Title: KCTD5 BTB/POZ domain-containing protein KCTD5, Homo sapiens

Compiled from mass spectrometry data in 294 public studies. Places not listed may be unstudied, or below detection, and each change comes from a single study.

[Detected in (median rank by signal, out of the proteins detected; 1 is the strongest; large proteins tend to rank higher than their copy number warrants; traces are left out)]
  soleus muscle: no. 720 of 5800 (1 study)
  HMy2.C1R cells: no. 1100 of 7700 (1 study)
  HEK293A cells: no. 1400 of 4400 (1 study)
  Flp-In 293 cells: no. 2000 of 7700 (1 study)
  MFM223 and MDA-MB-231 cells: no. 1900 of 6900 (1 study)
  iPSC-derived dopaminergic neurons: no. 2300 of 8800 (1 study)
  2-cell embryo: no. 2000 of 6100 (1 study)
  OE33 cells: no. 2100 of 5500 (1 study)
  stratum corneum: no. 1900 of 3500 (1 study)
  IMR-90 cells: no. 2800 of 7500 (1 study)
  QBI-293 cells: no. 2700 of 7000 (1 study)
  prostate cancer cells: no. 2600 of 5800 (2 studies, 33 to 5100)
  1321N1 cells: no. 3500 of 11000 (1 study)
  blood outgrowth endothelial cells: no. 3100 of 8300 (1 study)
  NLF cells: no. 2100 of 3600 (1 study)
  SK-MEL-28 cells: no. 3700 of 11000 (1 study)
  Flp-In T-REx 293 cells: no. 3300 of 8300 (1 study)
  urothelial cells: no. 3100 of 7500 (1 study)
  NCI-H1650 cells: no. 2100 of 3300 (1 study)
  urothelial cells (Homo sapiens with BK polyomavirus): no. 3200 of 7500 (1 study)
  MD55A3 cells: no. 3200 of 7700 (1 study)
  neural stem cells: no. 3400 of 8400 (2 studies, 2000 to 4900)
  RKO cells: no. 3200 of 7100 (4 studies, 2400 to 3700)
  renal proximal tubular epithelial cells (Homo sapiens with BK polyomavirus): no. 3300 of 7500 (1 study)
  HUVEC-CS cells: no. 2900 of 5900 (1 study)
  kidney endothelial cells: no. 3500 of 8500 (1 study)
  K562 cells: no. 3400 of 7700 (7 studies, 1900 to 5400)
  lung endothelial cells: no. 3600 of 8500 (1 study)
  HepG2 cells: no. 3400 of 7800 (7 studies, 1100 to 5600)
  renal proximal tubular epithelial cells: no. 3400 of 7500 (1 study)
  RCC4 cells: no. 3100 of 6300 (1 study)
  iPSC-derived cardiomyocytes: no. 3200 of 6500 (3 studies, 3100 to 7500)
  gingival fibroblasts (Homo sapiens with Human alphaherpesvirus 1): no. 2900 of 5200 (1 study)
  MCF-7 cells: no. 3600 of 7900 (6 studies, 1800 to 5700)
  skin fibroblasts: no. 3500 of 7300 (2 studies, 3300 to 3700)
  SK-N-BE(2) cells: no. 3400 of 6800 (2 studies, 3000 to 3700)
  OVCAR-8 cells: no. 3300 of 6600 (1 study)
  liver endothelial cells: no. 3800 of 8400 (1 study)
  cardiac endothelial cells: no. 3800 of 8400 (1 study)
  HAP1 cells: no. 3500 of 7200 (7 studies, 1400 to 6500)
  MIA PaCa-2 cells: no. 3500 of 6900 (2 studies, 3400 to 3600)
  aortic endothelial cells: no. 3900 of 8600 (1 study)
  OV231 cells: no. 3600 of 7200 (1 study)
  brain endothelial cells: no. 3900 of 8500 (1 study)
  embryonic stem cells: no. 4000 of 9000 (3 studies, 3800 to 5600)
  brain organoids (Homo sapiens with Oropouche virus): no. 3100 of 5200 (1 study)
  Merkel cell carcinoma xenograft tumor (Homo sapiens with Mus musculus): no. 4400 of 11000 (1 study)
  GAMG cells: no. 3700 of 7400 (1 study)
  EA.hy926 cells: no. 3800 of 7900 (2 studies, 3600 to 4000)
  bladder cancer cell lines: no. 3000 of 4900 (1 study)
  SH-SY5Y cells: no. 3900 of 8000 (8 studies, middle half 3500 to 4000)
  induced hepatocytes: no. 3300 of 5900 (1 study)
  HEK293 cells: no. 3700 of 7200 (21 studies, middle half 3100 to 4500)
  HEK293T cells: no. 3500 of 6300 (23 studies, middle half 2700 to 4400)
  MelJuSo cells: no. 3600 of 6700 (1 study)
  ERα-CALUX cells: no. 3100 of 4700 (1 study)
  AC16 cells: no. 3600 of 6500 (2 studies, 3400 to 3800)
  A549-ACE2 cells (Homo sapiens with Severe acute respiratory syndrome coronavirus 2): no. 3200 of 5200 (1 study)
  skin organoid epidermis: no. 3800 of 7100 (1 study)
  BE(2)-C cells: no. 3900 of 7400 (1 study)
  MRC-5 cells (Homo sapiens with Simian adenovirus Y25 with Severe acute respiratory syndrome coronavirus 2): no. 3500 of 5900 (1 study)
  PEO1 cells: no. 3600 of 6300 (1 study)
  iPSC-derived endothelial cells: no. 3700 of 6700 (1 study)
  HUVEC: no. 3800 of 7300 (4 studies, 2200 to 5700)
  U2OS cells: no. 3200 of 5000 (5 studies, 2200 to 4800)
  HCT116 cells: no. 3600 of 6300 (13 studies, middle half 2900 to 4200)
  A549 cells (Homo sapiens with Influenza A virus): no. 3400 of 5600 (1 study)
  OV81.2 cells: no. 3900 of 7200 (1 study)
  Caco-2 cells: no. 3800 of 7100 (2 studies, 2900 to 4800)
  iPSC-derived macrophages: no. 3300 of 5300 (1 study)
  Ishikawa cells: no. 3800 of 6800 (1 study)
  A431 cells: no. 4100 of 8000 (2 studies, 3000 to 5200)
  dermal fibroblasts: no. 3900 of 7100 (2 studies, 2900 to 4800)
  EGI-1 cells: no. 3500 of 5800 (1 study)
  LX-2 cells: no. 4000 of 7300 (2 studies, 3200 to 4700)
  A549-ACE2 cells: no. 3300 of 5100 (1 study)
  microglia: no. 3900 of 7200 (1 study)
  SK-N-BE(2)-C cells: no. 3200 of 4700 (1 study)
  HMC3 cells: no. 4200 of 8100 (2 studies, 3900 to 4400)
  Jurkat cells: no. 4000 of 7500 (9 studies, middle half 3100 to 4700)
  RPMI-8226 cells: no. 3700 of 6200 (2 studies, 2300 to 5100)
  KMS-34 cells: no. 3200 of 4700 (1 study)
  melanoma cells: no. 4100 of 7400 (1 study)
  LS1034 cells: no. 4200 of 7900 (1 study)
  OECM-1 cells: no. 3900 of 6700 (1 study)
  CD4+ T cells: no. 4200 of 7700 (2 studies, 3800 to 4600)
  MV4-11 cells: no. 4400 of 8400 (2 studies, 2400 to 6300)
  KYSE-270 cells: no. 4300 of 8300 (1 study)
  A-498 cells: no. 3500 of 5300 (2 studies, 2100 to 5000)
  lymphoma cell lines: no. 4600 of 9100 (1 study)
  induced pluripotent stem cells: no. 4300 of 7800 (9 studies, middle half 3700 to 4800)
  OVCAR-3 cells: no. 4100 of 7300 (1 study)
  LNCaP cells: no. 4000 of 6700 (3 studies, 2100 to 4000)
  Panc-1 cells: no. 4100 of 7200 (4 studies, 2800 to 4600)
  SUM159PT cells: no. 4000 of 6800 (2 studies, 3800 to 4200)
  A549 cells (Homo sapiens with Influenza B virus): no. 3500 of 5300 (1 study)
  MRC-5 cells: no. 3800 of 5900 (1 study)
  trophectoderm-like cells: no. 4500 of 8600 (1 study)
  colon cancer cells: no. 3800 of 6100 (1 study)
  A375 cells: no. 4100 of 6800 (5 studies, 3400 to 4300)
  SU.86.86 cells: no. 4400 of 7900 (1 study)
  HFFF2 cells (Homo sapiens with Human betaherpesvirus 5): no. 4100 of 6800 (1 study)
  K029A cells: no. 3900 of 6300 (1 study)
  mesenchymal stem cells: no. 4200 of 7200 (2 studies, 4100 to 4300)
  U-87 MG cells: no. 4400 of 7900 (2 studies, 4200 to 4500)
  293T cells: no. 4300 of 7600 (1 study)
  Huh7 cells: no. 4300 of 7600 (5 studies, 3800 to 5800)
  293T cells (Homo sapiens with Severe acute respiratory syndrome coronavirus 2): no. 4300 of 7600 (1 study)
  SW620 cells: no. 4200 of 7200 (2 studies, 3100 to 5400)
  DU145 cells: no. 3900 of 6000 (1 study)
  HT-1080 cells: no. 4200 of 6900 (2 studies, 2700 to 5600)
  MDA-MB-231 cells: no. 4000 of 6400 (9 studies, middle half 2900 to 4300)
  AGS cells: no. 4000 of 6500 (2 studies, 3200 to 4900)
  memory T cells: no. 3800 of 5500 (1 study)
  medulloblastoma: no. 4600 of 8200 (1 study)
  COR-L24 cells: no. 4700 of 8500 (1 study)
  organotypic epidermis: no. 4200 of 6700 (1 study)
  BJ-5ta cells: no. 4100 of 6400 (1 study)
  medulloblastoma tumor: no. 4700 of 8300 (1 study)
  cultured cancer cells: no. 4700 of 8300 (1 study)
  U937 cells: no. 4400 of 7300 (1 study)
  HEK293 Flp-In cells: no. 4800 of 8400 (1 study)
  fibroblasts (Homo sapiens with human cytomegalovirus): no. 4300 of 6600 (1 study)
  HaCaT cells: no. 4800 of 8400 (1 study)
  hESC-derived organoids: no. 4500 of 7200 (1 study)
  A2780 cells: no. 4500 of 7300 (1 study)
  iPSC-derived neurons: no. 4800 of 8200 (2 studies, 4000 to 5600)
  SW480 cells: no. 4900 of 8500 (3 studies, 4000 to 5500)
  MAST109 cells: no. 5000 of 8700 (1 study)
  H441 cells: no. 4700 of 7700 (2 studies, 4500 to 4900)
  bone marrow mesenchymal stem cells: no. 4500 of 7100 (1 study)
  umbilical vein endothelial cells: no. 4300 of 6500 (1 study)
  T-REx-293 cells: no. 4500 of 7100 (2 studies, 2900 to 6100)
  Calu-3 cells: no. 4600 of 7400 (1 study)
  EBC-1 cells: no. 4600 of 7100 (1 study)
  PC-3 cells: no. 4700 of 7600 (3 studies, 4100 to 4900)
  Huh7 cells (Homo sapiens with Severe acute respiratory syndrome coronavirus 2): no. 4700 of 7600 (1 study)
  head and neck squamous cell carcinoma tumor: no. 5200 of 9200 (1 study)
  TIG-3 cells: no. 4400 of 6700 (1 study)
  HT-29 cells: no. 5000 of 8300 (4 studies, 2300 to 6400)
  NCI-H2030 cells: no. 4900 of 7900 (1 study)
  gastric cancer cell lines: no. 4800 of 7500 (1 study)
  Caco-2 cells (Homo sapiens with Severe acute respiratory syndrome coronavirus 2): no. 4800 of 7400 (1 study)
  LPS141 cells: no. 5000 of 8200 (1 study)
  Mast97 cells: no. 5200 of 8700 (1 study)
  MM.1S cells: no. 4700 of 7000 (3 studies, 3200 to 5200)
  NCI-H660 cells: no. 5400 of 9500 (1 study)
  Calu-3 cells (Homo sapiens with Severe acute respiratory syndrome coronavirus 2): no. 4800 of 7400 (1 study)
  PSN1 cells: no. 5300 of 8900 (1 study)
  DLD-1 cells: no. 5300 of 8900 (3 studies, 2200 to 5700)
  iPSC-derived midbrain progenitor cells: no. 4600 of 6700 (1 study)
  A549 cells: no. 5100 of 8000 (6 studies, 3500 to 5500)
  embryoid bodies: no. 5500 of 9500 (1 study)
  NCI-H1975 cells: no. 5100 of 7900 (1 study)
  BLM cells: no. 5000 of 7700 (1 study)
  SK-MEL-147 cells: no. 5100 of 8000 (1 study)
  LM2 cells: no. 5000 of 7400 (1 study)
  placenta barrier model: no. 4900 of 7000 (1 study)
  NALM-6 cells: no. 5200 of 8100 (1 study)
  giant cell tumor of bone cells: no. 4900 of 7000 (1 study)
  HFFF-TERT fibroblasts (Homo sapiens with Human betaherpesvirus 5): no. 5300 of 7800 (1 study)
  valve interstitial cells: no. 5200 of 7600 (1 study)
  cholangiocytes: no. 5200 of 7500 (1 study)
  SW1463 cells: no. 5600 of 8600 (1 study)
  foreskin fibroblasts: no. 5800 of 9000 (1 study)
  JJN-3 cells: no. 5600 of 8400 (1 study)
  kidney tubular epithelial cells: no. 5900 of 9200 (1 study)
  MDA-MB-468 cells: no. 7000 of 11000 (1 study)
  LS180 cells: no. 7000 of 11000 (1 study)

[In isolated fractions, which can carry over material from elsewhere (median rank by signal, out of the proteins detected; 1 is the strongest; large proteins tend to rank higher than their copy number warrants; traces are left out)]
  IMR-90 cells, soluble fraction: no. 1500 of 7100 (1 study)
  MDA-MB-231 cells, membranes: no. 1300 of 4300 (1 study)

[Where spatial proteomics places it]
  cytosol, including cytoskeleton: HCC827 cells, NCI-H322 cells, U251 cells

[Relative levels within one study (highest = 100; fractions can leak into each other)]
  MDA-MB-231 cells 100, HCC1937 cells 80, BT-549 cells 79, HCC2157 cells 75, down to MDA-MB-468 cells 25
  TALL-104 cells 100, Kasumi-10 cells 90, Jurkat cells 82, NALM-6 cells 81, down to HPB-ALL cells 35
  KYSE-270 cells 100, COR-L24 cells 94, SU.86.86 cells 93, TT cells 37
  PH5CH hepatocytes 100, PLC/PRF/5 cells 71, HLF cells 62, Hep3B cells 60, down to HepG2 cells 36
  PH5CH cells 100, PLC/PRF/5 cells 71, HLF cells 62, Hep3B cells 60, down to HepG2 cells 36
  fractions of HEK293T cells: REEP5-positive ER membrane vesicles 100, microsomes 49, whole 31

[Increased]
  A922500 (DGAT1 inhibitor, 72 h) vs untreated — human A375 melanoma cells — 1.6-fold (n=3)
  EBV infection (2 days) vs uninfected — primary B cells isolated from human peripheral blood and cultured — 2.5-fold (n=3)
  EBV infection (4 days) vs uninfected — primary B cells isolated from human peripheral blood and cultured — 2-fold (n=3)
  EBV infection (7 days) vs uninfected — primary B cells isolated from human peripheral blood and cultured — 1.8-fold (n=3)
  EBV infection (14 days) vs uninfected — primary B cells isolated from human peripheral blood and cultured — 1.4-fold (n=3)
  TNFa-mix vs untreated — human Caco-2 cells — 1.7-fold (n=6)
  alpha variant SARS-CoV-2 (7 days) vs not infected — human Calu-3 lung adenocarcinoma cells — 1.3-fold (n=3)
  colorectal cancer vs adenoma — colorectal carcinoma tissue vs colorectal adenoma tissue — 1.8-fold (n=30)
  covalent PIN1 inhibitor CL41 vs DMSO — cultured human cells — 1.8-fold (n=2)
  covalent PIN1 inhibitor CL71 vs DMSO — cultured human cells — 1.5-fold (n=2)
  5 µM FRB56 vs untreated — patient-derived GNS166 glioma stem cells cultured as adherent neural stem cell cultures — 1.6-fold (n=4)
  BRG1 knockout after 8 months vs early time point — human HCT116 colorectal cancer cells — 1.5-fold (n=2)
  auxin-induced UPF1 depletion (12 h) vs DMSO — human HCT116 cells with auxin-inducible degron-tagged UPF1 — 1.6-fold (n=3)
  auxin-induced UPF1 depletion (15 h) vs DMSO — human HCT116 cells with auxin-inducible degron-tagged UPF1 — 1.7-fold (n=5)
  auxin-induced UPF1 depletion (18 h) vs DMSO — human HCT116 cells with auxin-inducible degron-tagged UPF1 — 1.7-fold (n=5)
  auxin-induced UPF1 depletion (24 h) vs DMSO — human HCT116 cells with auxin-inducible degron-tagged UPF1 — 2-fold (n=4)
  ATP5MG-tFT expression vs no fusion protein — human HEK293 Flp-In T-REx cells — quantified only in ATP5MG-tFT (n=4)
  MLN4924 (2 µM, 24 h) vs DMSO — human HEK293T cells — 2.3-fold (n=3)
  MG132 vs DMSO in complete medium — human HEK293T cells — 2.7-fold (n=4)
  MLN4924 vs DMSO in complete medium — human HEK293T cells — 4.2-fold (n=4)
  MG132 vs DMSO in cysteine-free medium — human HEK293T cells — 3-fold (n=4)
  MLN4924 vs DMSO in cysteine-free medium — human HEK293T cells — 3.1-fold (n=4)
  MVA infection with cytosine arabinoside (18 h) vs mock-infected — human HFFF-TERT telomerase-immortalised foreskin fibroblasts — 1.7-fold (n=2)
  CD44 siRNA knockdown vs control — human Hs578T breast cancer cells — 1.4-fold (n=3)
  elesclomol with CuCl2 vs vehicle (DMSO) — human HT-1080 fibrosarcoma cells — 1.6-fold (n=3)
  day 8 vs day 0 of neuronal differentiation — H9 human embryonic stem cells differentiating into induced neurons by NGN2 induction — 1.4-fold (n=2)
  day 10 vs day 0 of neuronal differentiation — H9 human embryonic stem cells differentiating into induced neurons by NGN2 induction — 1.5-fold (n=2)
  day 12 vs day 0 of neuronal differentiation — H9 human embryonic stem cells differentiating into induced neurons by NGN2 induction — 1.4-fold (n=2)
  day 17 of differentiation vs day 0 iPSCs — human Ff-I01 iPSCs differentiated into hepatocyte-like cells in 2D culture — 1.9-fold (n=2)
  day 21 of differentiation vs day 0 iPSCs — human Ff-I01 iPSCs differentiated into hepatocyte-like cells in 2D culture — 1.7-fold (n=3)
  erdafitinib-resistant vs parental — human JMSU1 bladder cancer cells — 1.7-fold (n=3)
  chronic BRAF-inhibitor resistant vs parental, both DMSO-treated — human K029A melanoma cells — 1.4-fold (n=3)
  imatinib-resistant ImR vs parental K562, both drug-free — human K562 chronic myeloid leukemia cells and their imatinib-resistant derivative ImR — 1.8-fold (n=4)
  MALAT1 knockdown vs negative control — human LM3 hepatocellular carcinoma cells — quantified only in MALAT1 knockdown (n=3)
  FGF2 (24 h) vs control — human MCF-7 breast cancer cells — 3.7-fold (n=3)
  FGF4 (24 h) vs control — human MCF-7 breast cancer cells — 4.1-fold (n=3)
  tamoxifen-resistant (TAMR) vs parental, both serum-starved and unstimulated — human MCF7 breast cancer cells — 1.6-fold (n=3)
  3 nM carfilzomib (16 h) vs DMSO — human OPM2 multiple myeloma cells — 1.5-fold (n=3)
  12 h after enzymatic dissociation vs undissociated monolayer — human induced pluripotent stem cell-derived retinal pigment epithelium monolayers — 1.5-fold (n=3)
  48 h after enzymatic dissociation vs undissociated monolayer — human induced pluripotent stem cell-derived retinal pigment epithelium monolayers — 1.3-fold (n=3)
  10 µM TBBPA vs DMSO (8 days) — in vitro differentiated human SGBS adipocytes — 1.6-fold (n=4)
  abrocitinib 4 weeks vs before treatment, lesional skin — skin tape strips from adults with moderate-to-severe atopic dermatitis, abrocitinib arm — 2.5-fold (n=11)
  CDS2 knockout vs control sgRNA — human SK-MEL-2 melanoma cells — 1.6-fold (n=4)
  VZV infection (48 h) vs uninfected — human SK-N-BE2 neuroblastoma cells — 1.5-fold (n=12)
  Pladienolide B (1.5 nM, 48 h) vs untreated — human SW620 colorectal adenocarcinoma cells — 1.4-fold (n=3)

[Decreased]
  22Rv1 prostate cancer cells vs benign RWPE-1 cells, both in MEM — human 22Rv1 prostate cancer cells vs human RWPE-1 benign prostate epithelial cells — 1.6-fold (n=3)
  gefitinib (48 h) vs untreated, both with control siRNA — human A431 epidermoid carcinoma cells — 1.4-fold (n=3)
  GC7 vs untreated — human DU145 prostate cancer cells — 1.9-fold (n=3)
  embryoid body differentiation vs undifferentiated stem cells — embryoid bodies differentiated from human HS980 embryonic stem cells vs human HS980 embryonic stem cells — 1.4-fold (n=3)
  MRPS27 knockout vs wild type — human HEK293 cells — 2.6-fold (n=4)
  BI03058451 (1 µM, 24 h) vs DMSO — human HEK293 cells — 1.7-fold (n=3)
  cycloheximide (100 µg/ml, 24 h) vs DMSO — human HEK293 cells — 1.7-fold (n=3)
  CC-885 (1 µM, 24 h) vs DMSO — human HEK293 cells — 1.7-fold (n=3)
  DMAC1 knockout vs wild type — human HEK293T cells — 1.6-fold (n=3)
  diclofenac plus interleukin-6 vs interleukin-6 alone — human HepG2 hepatoma cells — 1.9-fold (n=3)
  diclofenac vs DMSO vehicle — human HepG2 hepatoma cells — 2-fold (n=3)
  narciclasine (24 h) vs DMSO — human HMC3 microglial cells — 1.9-fold (n=3)
  induced hepatocytes vs iPSCs, both control — induced hepatocytes differentiated from human iPSCs in culture vs human induced pluripotent stem cells — 1.6-fold (n=5)
  day 4 vs day 0 of neuronal differentiation — H9 human embryonic stem cells differentiating into induced neurons by NGN2 induction — 1.3-fold (n=2)
  LNCaP prostate cancer cells vs benign RWPE-1 cells, both in MEM — human LNCaP prostate cancer cells vs human RWPE-1 benign prostate epithelial cells — 2.3-fold (n=3)
  compound T (48 h) vs DMSO — human LNCaP cells — 3-fold (n=3)
  STARD7 shRNA knockdown vs control shRNA — human MCF7 breast cancer cells — 1.9-fold (n=3)
  E14 (1 µM, 18 h) vs DMSO — human MM.1S multiple myeloma cells — 2.2-fold (n=4)
  IFN-γ (48 h) vs no IFN-γ, both with negative control siRNA — human NCI-H1944 lung adenocarcinoma cells — 1.3-fold (n=3)
  IFN-γ (48 h) vs no IFN-γ, both with PTP4A1 siRNA — human NCI-H1944 lung adenocarcinoma cells — 1.4-fold (n=3)
  5 uM brequinar (24 h) vs DMSO — human PaTu-8902 pancreatic cancer cells — 1.9-fold (n=3)
  5 uM brequinar (7 days) vs DMSO — human PaTu-8902 pancreatic cancer cells — 3-fold (n=3)
  compound T (48 h) vs DMSO — human PC3 cells — 2.1-fold (n=3)
  doxycycline-induced EWSR1-FLI1 knockdown vs untreated — human POE Ewing sarcoma cells with doxycycline-inducible EWSR1-FLI1 shRNA — 1.8-fold (n=3)
  KSFM vs MEM culture medium in RWPE-1 cells — human RWPE-1 benign prostate epithelial cells — 3.1-fold (n=3)
  hypoxia vs normoxia, both at pH 7.4 — human SW1222 colorectal cancer cells — 1.5-fold (n=3)
  SW620 vs SW480 cells — human SW620 colorectal adenocarcinoma cells vs human SW480 colorectal adenocarcinoma cells — 1.5-fold (n=3)
  DON vs untreated — human U1 promonocytic cells latently infected with HIV-1 — 1.4-fold (n=3)
  temozolomide for 6 days vs untreated — human U251 glioblastoma cells under continuous temozolomide treatment — 2.4-fold (n=5)
  etoposide-resistant WERI-ETOR vs parental WERI-RB1 — human WERI-RB1 retinoblastoma cells — 1.7-fold (n=5)

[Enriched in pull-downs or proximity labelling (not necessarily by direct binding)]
  FLAG-Usp25 pull-down vs FLAG tag alone, mock infected — anti-FLAG pull-downs from human A549 cells — 2.1-fold (n=3)
  FLAG-TOM20 pull-down vs control pull-down — anti-FLAG pull-downs of mitochondria from human HEK293 Flp-In T-REx cells — 2-fold (n=4)
  EGFP-MAST1 truncation mast27 pull-down vs EGFP alone — GFP-Trap pull-downs from human HEK293 cells overexpressing EGFP-tagged constructs — 21-fold (n=3)
  EGFP-MAST1 truncation mast116 pull-down vs EGFP alone — GFP-Trap pull-downs from human HEK293 cells overexpressing EGFP-tagged constructs — 54-fold (n=3)
  EGFP-MAST1 truncation mast168 pull-down vs EGFP alone — GFP-Trap pull-downs from human HEK293 cells overexpressing EGFP-tagged constructs — 53-fold (n=3)
  K57A-Rlig1 pull-down vs bead control, unstressed cells — pull-downs with recombinant K57A-Rlig1 from lysates of human HEK293 Rlig1-knockout cells vs pull-downs with beads alone from lysates of human HEK293 Rlig1-knockout cells — 4-fold (n=3)
  AMP-Rlig1 pull-down vs bead control, menadione-treated cells — pull-downs with recombinant AMP-Rlig1 from lysates of human HEK293 Rlig1-knockout cells vs pull-downs with beads alone from lysates of human HEK293 Rlig1-knockout cells — 3.9-fold (n=3)
  K57A-Rlig1 pull-down vs bead control, menadione-treated cells — pull-downs with recombinant K57A-Rlig1 from lysates of human HEK293 Rlig1-knockout cells vs pull-downs with beads alone from lysates of human HEK293 Rlig1-knockout cells — 3.5-fold (n=3)
  Flag-p62 pull-down vs empty vector pull-down — anti-Flag pull-downs from human HEK293T cells — quantified only in Flag-p62 (n=3)
  FLAG-HCK pull-down vs empty vector pull-down — anti-FLAG pull-downs from human HKE3 cells — 2.3-fold (n=6)

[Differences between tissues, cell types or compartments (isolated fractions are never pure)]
  blood outgrowth endothelial cells vs umbilical vein endothelial cells, both untreated — Homo sapiens — 1.7-fold higher (n=3)
  HepG2 cells vs PH5CH hepatocytes — Homo sapiens — 2.8-fold lower (n=3)
  hiPS cells vs HEK293 cells, both carrying inducible KRAB-dCas9 — Homo sapiens — 2.5-fold lower (n=3)
  RKO cells vs iPSCs — Homo sapiens — 1.7-fold higher (n=3)

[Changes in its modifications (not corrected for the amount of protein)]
  S10 phosphorylation (Q9NXV2): HBSS starvation (1 h) vs fed DMEM — human A549 cells — 2.3-fold lower (n=6)
  S10 phosphorylation (Q9NXV2): 10% serum (10 min) vs untreated — human ML-1 cells — 1.8-fold lower (n=4)
  S10 phosphorylation (Q9NXV2): LB-100 (4 µM, 12 h) vs untreated — human SW-480 colorectal adenocarcinoma cells — 2.6-fold higher (n=4)
  S29 phosphorylation (Q9NXV2): 10% serum (10 min) vs untreated — human ML-1 cells — 2-fold higher (n=4)
  S29 phosphorylation (Q9NXV2): LB-100 (4 µM, 12 h) vs untreated — human SW-480 colorectal adenocarcinoma cells — 3.2-fold higher (n=4)
  S41 phosphorylation (Q9NXV2): 30 min anti-IgM stimulation vs unstimulated, both with DMSO solvent — human BL-2 Burkitt lymphoma cells — 2-fold higher (n=2)